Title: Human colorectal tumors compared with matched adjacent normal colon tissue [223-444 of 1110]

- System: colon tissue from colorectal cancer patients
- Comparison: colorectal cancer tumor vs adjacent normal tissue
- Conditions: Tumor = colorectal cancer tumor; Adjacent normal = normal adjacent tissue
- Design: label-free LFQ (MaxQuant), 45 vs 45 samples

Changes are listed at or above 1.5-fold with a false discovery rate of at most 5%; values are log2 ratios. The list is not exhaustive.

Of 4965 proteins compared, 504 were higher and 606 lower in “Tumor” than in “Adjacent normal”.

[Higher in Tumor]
- NNMT – Nicotinamide N-methyltransferase [+1.2, q=4e-09]
- PDAP1 – 28 kDa heat- and acid-stable phosphoprotein [+1.2, q=1e-06]
- MRTO4 – mRNA turnover protein 4 homolog [+1.2, q=5e-10]
- BOP1 – Ribosome biogenesis protein BOP1 [+1.2, q=1e-08]
- MIPEP – Mitochondrial intermediate peptidase [+1.2, q=1e-09]
- CSRP2 – Cysteine and glycine-rich protein 2 [+1.2, q=0.0003]
- DDX47 – Probable ATP-dependent RNA helicase DDX47 [+1.2, q=2e-06]
- SRPK1 – SRSF protein kinase 1 [+1.2, q=8e-12]
- HSPH1 – Heat shock protein 105 kDa [+1.2, q=5e-14]
- SPARC – SPARC [+1.2, q=1e-06]
- ANXA3 – Annexin A3 [+1.2, q=5e-15]
- MYBBP1A – Myb-binding protein 1A [+1.2, q=2e-14]
- RRP12 – RRP12-like protein [+1.2, q=4e-09]
- CEACAM5 – Cell adhesion molecule CEACAM5 [+1.2, q=6e-10]
- PUM3 – Pumilio homolog 3 [+1.2, q=1e-06]
- TRIM16 – Tripartite motif-containing protein 16 [+1.2, q=7e-06]
- RSL1D1 – Ribosomal L1 domain-containing protein 1 [+1.2, q=2e-16]
- PARP14 – Protein mono-ADP-ribosyltransferase PARP14 [+1.2, q=8e-10]
- WDR36 – WD repeat-containing protein 36 [+1.2, q=9e-09]
- PLIN2 – Perilipin-2 [+1.2, q=0.01]
- MCM6 – DNA replication licensing factor MCM6 [+1.2, q=5e-10]
- TNC – Tenascin [+1.2, q=9e-06]
- NCAPG – Condensin complex subunit 3 [+1.2, q=0.0006]
- CHLSN – Protein cholesin [+1.2, q=2e-11]
- LTBP2 – Latent-transforming growth factor beta-binding protein 2 [+1.2, q=0.0006]
- CFDP1 – Craniofacial development protein 1 [+1.1, q=7e-05]
- DR1 – Protein Dr1 [+1.1, q=1e-06]
- LPCAT1 – Lysophosphatidylcholine acyltransferase 1 [+1.1, q=2e-05]
- FHL2 – Four and a half LIM domains protein 2 [+1.1, q=3e-09]
- MCM3 – DNA replication licensing factor MCM3 [+1.1, q=4e-11]
- EMG1 – Ribosomal RNA small subunit methyltransferase NEP1 [+1.1, q=2e-05]
- PES1 – Pescadillo homolog [+1.1, q=6e-08]
- OAS3 – 2'-5'-oligoadenylate synthase 3 [+1.1, q=1e-08]
- THRAP3 – Thyroid hormone receptor-associated protein 3 [+1.1, q=2e-13]
- EBNA1BP2 – Probable rRNA-processing protein EBP2 [+1.1, q=5e-09]
- P4HA1 – Prolyl 4-hydroxylase subunit alpha-1 [+1.1, q=6e-09]
- MPHOSPH10 – U3 small nucleolar ribonucleoprotein protein MPP10 [+1.1, q=1e-05]
- P3H1 – Prolyl 3-hydroxylase 1 [+1.1, q=0.0002]
- NPM3 – Nucleoplasmin-3 [+1.1, q=0.003]
- MAD2L1 – Mitotic spindle assembly checkpoint protein MAD2A [+1.1, q=0.0002]
- RRP1B – Ribosomal RNA processing protein 1 homolog B [+1.1, q=0.01]
- NOP14 – Nucleolar protein 14 [+1.1, q=0.01]
- EPHB3 – Ephrin type-B receptor 3 [+1.1, q=0.001]
- CHCHD2/CHCHD2P9 – Coiled-coil-helix-coiled-coil-helix domain-containing protein 2 [+1.1, q=5e-10]
- RRS1 – Ribosome biogenesis regulatory protein homolog [+1.1, q=0.001]
- CDK1 – Cyclin-dependent kinase 1 [+1.1, q=2e-05]
- MCM5 – DNA replication licensing factor MCM5 [+1.1, q=4e-11]
- TXLNG – Gamma-taxilin [+1.1, q=0.04]
- TFRC – Transferrin receptor protein 1 [+1.1, q=2e-11]
- BMS1 – Ribosome biogenesis protein BMS1 homolog [+1.1, q=5e-08]
- MFAP2 – Microfibrillar-associated protein 2 [+1.1, q=0.0009]
- PTCD1 – Pentatricopeptide repeat-containing protein 1, mitochondrial [+1.1, q=0.009]
- PNO1 – RNA-binding protein PNO1 [+1.1, q=1e-07]
- MTHFD2 – Bifunctional methylenetetrahydrofolate dehydrogenase/cyclohydrolase, mitochondrial [+1.1, q=2e-07]
- DTX3L – E3 ubiquitin-protein ligase DTX3L [+1.1, q=8e-12]
- AHCTF1 – Protein ELYS [+1.1, q=2e-06]
- FMR1 – Fragile X messenger ribonucleoprotein 1 [+1.1, q=1e-05]
- REPIN1 – DNA-binding protein REPIN1 [+1.1, q=0.01]
- EIF5B – Eukaryotic translation initiation factor 5B [+1.1, q=9e-15]
- SDAD1 – Protein SDA1 homolog [+1.0, q=0.01]
- NOP10 – H/ACA ribonucleoprotein complex subunit 3 [+1.0, q=0.0009]
- BPI – Bactericidal permeability-increasing protein [+1.0, q=0.01]
- YBX1 – Y-box-binding protein 1 [+1.0, q=3e-13]
- DDX41 – Probable ATP-dependent RNA helicase DDX41 [+1.0, q=3e-07]
- DEK – Protein DEK [+1.0, q=8e-14]
- OGFR – Opioid growth factor receptor [+1.0, q=1e-07]
- PPIG – Peptidyl-prolyl cis-trans isomerase G [+1.0, q=6e-05]
- NOL10 – Nucleolar protein 10 [+1.0, q=0.02]
- ABCF2 – ATP-binding cassette sub-family F member 2 [+1.0, q=4e-13]
- SON – Protein SON [+1.0, q=9e-10]
- NOC2L – Nucleolar complex protein 2 homolog [+1.0, q=8e-05]
- RPL7L1 – Ribosomal protein uL30-like [+1.0, q=0.0002]
- BCCIP – BRCA2 and CDKN1A-interacting protein [+1.0, q=5e-11]
- RPL30 – Large ribosomal subunit protein eL30 [+1.0, q=2e-09]
- HNRNPM – Heterogeneous nuclear ribonucleoprotein M [+1.0, q=4e-15]
- SERBP1 – SERPINE1 mRNA-binding protein 1 [+1.0, q=1e-12]
- FERMT1 – Fermitin family homolog 1 [+1.0, q=1e-09]
- WBP11 – WW domain-binding protein 11 [+1.0, q=2e-06]
- RPL29 – Large ribosomal subunit protein eL29 [+1.0, q=1e-08]
- MAGED2 – Melanoma-associated antigen D2 [+1.0, q=3e-05]
- TFB2M – Dimethyladenosine transferase 2, mitochondrial [+1.0, q=0.02]
- CTTN – Src substrate cortactin [+1.0, q=2e-11]
- NAA25 – N-alpha-acetyltransferase 25, NatB auxiliary subunit [+1.0, q=1e-07]
- NIFK – MKI67 FHA domain-interacting nucleolar phosphoprotein [+1.0, q=0.0006]
- PNN – Pinin [+1.0, q=1e-08]
- DDX39A – ATP-dependent RNA helicase DDX39A [+1.0, q=1e-12]
- HSPA14 – Heat shock 70 kDa protein 14 [+1.0, q=3e-12]
- NHP2 – H/ACA ribonucleoprotein complex subunit 2 [+1.0, q=1e-09]
- CEACAM8 – Cell adhesion molecule CEACAM8 [+1.0, q=0.02]
- GTF2F1 – General transcription factor IIF subunit 1 [+1.0, q=4e-07]
- PCNP – PEST proteolytic signal-containing nuclear protein [+1.0, q=0.03]
- RRP1 – Ribosomal RNA processing protein 1 homolog A [+1.0, q=0.0003]
- DDX5 – Probable ATP-dependent RNA helicase DDX5 [+1.0, q=4e-12]
- MFAP1 – Microfibrillar-associated protein 1 [+1.0, q=0.01]
- ACACA – Acetyl-CoA carboxylase 1 [+1.0, q=9e-09]
- MCM7 – DNA replication licensing factor MCM7 [+1.0, q=3e-09]
- UBE2O – (E3-independent) E2 ubiquitin-conjugating enzyme [+0.9, q=2e-10]
- GIGYF2 – GRB10-interacting GYF protein 2 [+0.9, q=1e-10]
- UTP18 – U3 small nucleolar RNA-associated protein 18 homolog [+0.9, q=0.002]
- DDX18 – ATP-dependent RNA helicase DDX18 [+0.9, q=4e-13]
- GRWD1 – Glutamate-rich WD repeat-containing protein 1 [+0.9, q=1e-09]
- FIP1L1 – Pre-mRNA 3'-end-processing factor FIP1 [+0.9, q=2e-08]
- H1-5 – Histone H1.5 [+0.9, q=3e-06]
- NIP7 – 60S ribosome subunit biogenesis protein NIP7 homolog [+0.9, q=4e-07]
- SMARCC1 – SWI/SNF complex subunit SMARCC1 [+0.9, q=6e-08]
- RNPS1 – RNA-binding protein with serine-rich domain 1 [+0.9, q=6e-13]
- PYCR3 – Pyrroline-5-carboxylate reductase 3 [+0.9, q=1e-06]
- STMN1 – Stathmin [+0.9, q=7e-09]
- SLIRP – SRA stem-loop-interacting RNA-binding protein, mitochondrial [+0.9, q=3e-10]
- U2SURP – U2 snRNP-associated SURP motif-containing protein [+0.9, q=2e-11]
- TBC1D4 – TBC1 domain family member 4 [+0.9, q=0.002]

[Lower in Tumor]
- COL6A3 – Collagen alpha-3(VI) chain [-1.4, q=5e-15]
- FHL1 – Four and a half LIM domains protein 1 [-1.4, q=1e-05]
- GSTM2 – Glutathione S-transferase Mu 2 [-1.4, q=6e-11]
- ADA2 – Adenosine deaminase 2 [-1.4, q=0.0001]
- NAAA – N-acylethanolamine-hydrolyzing acid amidase [-1.4, q=4e-11]
- LMOD1 – Leiomodin-1 [-1.4, q=1e-09]
- SULT1B1 – Sulfotransferase 1B1 [-1.4, q=3e-06]
- UGT1A10 – UDP-glucuronosyltransferase 1A10 [-1.4, q=4e-10]
- EPB41L3 – Band 4.1-like protein 3 [-1.4, q=2e-12]
- SELENBP1 – Methanethiol oxidase [-1.4, q=2e-08]
- GSTA1 – Glutathione S-transferase A1 [-1.4, q=0.0008]
- AOC1 – Diamine oxidase [copper-containing] [-1.4, q=3e-05]
- CAV1 – Caveolin-1 [-1.4, q=6e-13]
- GSTM1 – Glutathione S-transferase Mu 1 [-1.4, q=3e-10]
- LILRB5 – Leukocyte immunoglobulin-like receptor subfamily B member 5 [-1.3, q=2e-06]
- ACSF2 – Medium-chain acyl-CoA ligase ACSF2, mitochondrial [-1.3, q=3e-12]
- CFL2 – Cofilin-2 [-1.3, q=1e-08]
- HSD17B2 – 17-beta-hydroxysteroid dehydrogenase type 2 [-1.3, q=7e-10]
- XDH – Xanthine dehydrogenase/oxidase [-1.3, q=5e-05]
- SIAE – Sialate O-acetylesterase [-1.3, q=6e-09]
- SLMAP – Sarcolemmal membrane-associated protein [-1.3, q=5e-11]
- TPPP3 – Tubulin polymerization-promoting protein family member 3 [-1.3, q=4e-09]
- ATP8B1 – Phospholipid-transporting ATPase IC [-1.3, q=2e-06]
- MYO1A – Unconventional myosin-Ia [-1.3, q=3e-12]
- SOD3 – Extracellular superoxide dismutase [Cu-Zn] [-1.3, q=3e-10]
- ST6GALNAC1 – Alpha-N-acetylgalactosaminide alpha-2,6-sialyltransferase 1 [-1.3, q=2e-08]
- EML1 – Echinoderm microtubule-associated protein-like 1 [-1.3, q=5e-09]
- SNCG – Gamma-synuclein [-1.3, q=0.009]
- ORM2 – Alpha-1-acid glycoprotein 2 [-1.3, q=3e-13]
- KLK1 – Kallikrein-1 [-1.3, q=0.005]
- LAMA5 – Laminin subunit alpha-5 [-1.3, q=5e-09]
- ZZEF1 – Zinc finger ZZ-type and EF-hand domain-containing protein 1 [-1.3, q=1e-10]
- JCHAIN – Immunoglobulin J chain [-1.3, q=2e-08]
- BGN – Biglycan [-1.3, q=6e-11]
- PRKAR2B – cAMP-dependent protein kinase type II-beta regulatory subunit [-1.3, q=3e-12]
- PBLD – Phenazine biosynthesis-like domain-containing protein [-1.3, q=1e-05]
- TRPM4 – Transient receptor potential cation channel subfamily M member 4 [-1.3, q=4e-08]
- CMBL – Carboxymethylenebutenolidase homolog [-1.3, q=1e-09]
- KANK2 – KN motif and ankyrin repeat domain-containing protein 2 [-1.3, q=3e-09]
- GATM – Glycine amidinotransferase, mitochondrial [-1.3, q=5e-06]
- FABP2 – Fatty acid-binding protein, intestinal [-1.2, q=1e-06]
- CES1 – Liver carboxylesterase 1 [-1.2, q=1e-09]
- TNS1 – Tensin-1 [-1.2, q=8e-08]
- APOA4 – Apolipoprotein A-IV [-1.2, q=1e-10]
- GZMA – Granzyme A [-1.2, q=2e-05]
- COX6A1 – Cytochrome c oxidase subunit 6A1, mitochondrial [-1.2, q=7e-06]
- LGALS4 – Galectin-4 [-1.2, q=8e-11]
- EPHX2 – Bifunctional epoxide hydrolase 2 [-1.2, q=4e-07]
- HSPA12A – Heat shock 70 kDa protein 12A [-1.2, q=2e-07]
- NDRG2 – Protein NDRG2 [-1.2, q=2e-11]
- MPZ – Myelin protein P0 [-1.2, q=0.009]
- IGLC3/IGLC2 – Immunoglobulin lambda constant 3 [-1.2, q=2e-10]
- DDC – Aromatic-L-amino-acid decarboxylase [-1.2, q=5e-07]
- CNN1 – Calponin-1 [-1.2, q=1e-05]
- ENO2 – Gamma-enolase [-1.2, q=1e-12]
- TAGLN – Transgelin [-1.2, q=6e-07]
- PPP1R14A – Protein phosphatase 1 regulatory subunit 14A [-1.2, q=6e-07]
- PPP1R12B – Protein phosphatase 1 regulatory subunit 12B [-1.2, q=0.008]
- VSIG2 – V-set and immunoglobulin domain-containing protein 2 [-1.2, q=4e-05]
- SGCD – Delta-sarcoglycan [-1.2, q=5e-10]
- CADM3 – Cell adhesion molecule 3 [-1.2, q=0.0004]
- SERPINA6 – Corticosteroid-binding globulin [-1.2, q=8e-11]
- ORM1 – Alpha-1-acid glycoprotein 1 [-1.2, q=6e-13]
- CAVIN1 – Caveolae-associated protein 1 [-1.2, q=1e-11]
- CACNA2D1 – Voltage-dependent calcium channel subunit alpha-2/delta-1 [-1.2, q=0.0003]
- BDH2 – Dehydrogenase/reductase SDR family member 6 [-1.2, q=2e-10]
- CAVIN3 – Caveolae-associated protein 3 [-1.2, q=1e-10]
- KCTD12 – BTB/POZ domain-containing protein KCTD12 [-1.2, q=1e-12]
- AHCYL2 – Adenosylhomocysteinase 3 [-1.1, q=3e-06]
- CD48 – CD48 antigen [-1.1, q=9e-08]
- PLPP3 – Phospholipid phosphatase 3 [-1.1, q=2e-07]
- UGDH – UDP-glucose 6-dehydrogenase [-1.1, q=2e-10]
- EPHX1 – Epoxide hydrolase 1 [-1.1, q=7e-15]
- MTARC2 – Mitochondrial amidoxime reducing component 2 [-1.1, q=5e-11]
- ETFDH – Electron transfer flavoprotein-ubiquinone oxidoreductase, mitochondrial [-1.1, q=2e-14]
- UGP2 – UTP--glucose-1-phosphate uridylyltransferase [-1.1, q=3e-12]
- TMT1A – Thiol S-methyltransferase TMT1A [-1.1, q=1e-10]
- CES2 – Cocaine esterase [-1.1, q=2e-05]
- HAAO – 3-hydroxyanthranilate 3,4-dioxygenase [-1.1, q=3e-08]
- CTRC – Chymotrypsin-C [-1.1, q=0.01]
- FMOD – Fibromodulin [-1.1, q=1e-05]
- CHP2 – Calcineurin B homologous protein 2 [-1.1, q=0.0003]
- AMY2A – Pancreatic alpha-amylase [-1.1, q=0.0002]
- SORBS1 – Sorbin and SH3 domain-containing protein 1 [-1.1, q=2e-07]
- COL3A1 – Collagen alpha-1(III) chain [-1.1, q=8e-10]
- C7 – Complement component C7 [-1.1, q=2e-07]
- ARSA – Arylsulfatase A [-1.1, q=1e-10]
- CPVL – Probable serine carboxypeptidase CPVL [-1.1, q=9e-08]
- LDHD – Probable D-lactate dehydrogenase, mitochondrial [-1.1, q=2e-07]
- SULT1A4/SULT1A3 – Sulfotransferase 1A4 [-1.1, q=1e-07]
- GSTT1 – Glutathione S-transferase theta-1 [-1.0, q=1e-06]
- GPX3 – Glutathione peroxidase 3 [-1.0, q=1e-10]
- IGLV7-46/IGLV7-43 – Immunoglobulin lambda variable 7-46 [-1.0, q=2e-05]
- IGKV2D-29/IGKV2-29 – Immunoglobulin kappa variable 2D-29 [-1.0, q=4e-08]
- DPP4 – Dipeptidyl peptidase 4 [-1.0, q=0.0006]
- ANPEP – Aminopeptidase N [-1.0, q=3e-06]
- IGKV3-20 – Immunoglobulin kappa variable 3-20 [-1.0, q=1e-08]
- SERPINA7 – Thyroxine-binding globulin [-1.0, q=6e-09]
- IGHV3-7 – Immunoglobulin heavy variable 3-7 [-1.0, q=8e-08]
- PLD3 – 5'-3' exonuclease PLD3 [-1.0, q=6e-11]
- QSOX1 – Sulfhydryl oxidase 1 [-1.0, q=2e-07]
- COL15A1 – Collagen alpha-1(XV) chain [-1.0, q=1e-09]
- RETSAT – All-trans-retinol 13,14-reductase [-1.0, q=3e-10]
- TMEM30B – Cell cycle control protein 50B [-1.0, q=4e-11]
- PDLIM7 – PDZ and LIM domain protein 7 [-1.0, q=8e-07]
- PTGS1 – Prostaglandin G/H synthase 1 [-1.0, q=9e-11]
- NDUFA6 – NADH dehydrogenase [ubiquinone] 1 alpha subcomplex subunit 6 [-1.0, q=2e-13]
- NDUFS1 – NADH-ubiquinone oxidoreductase 75 kDa subunit, mitochondrial [-1.0, q=1e-12]
- IGLV3-21 – Immunoglobulin lambda variable 3-21 [-1.0, q=2e-08]
- MT-ND5 – NADH-ubiquinone oxidoreductase chain 5 [-1.0, q=6e-11]
- FLNA – Filamin-A [-1.0, q=2e-08]